# PF1828, hypothetical protein PF1828 in Pyrococcus furiosus

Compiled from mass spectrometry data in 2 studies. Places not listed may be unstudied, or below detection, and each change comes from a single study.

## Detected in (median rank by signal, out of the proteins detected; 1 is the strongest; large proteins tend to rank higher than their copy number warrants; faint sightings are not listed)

cultured cells	#18 of 720 (1 study)

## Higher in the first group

severe heat shock (1 h) vs control, in Pyrococcus furiosus DSM 3638 cells: 1.8-fold (n=2)
severe heat shock (2 h) vs control, in Pyrococcus furiosus DSM 3638 cells: 1.7-fold (n=2)
severe heat shock (3 h) vs control, in Pyrococcus furiosus DSM 3638 cells: 2.7-fold (n=2)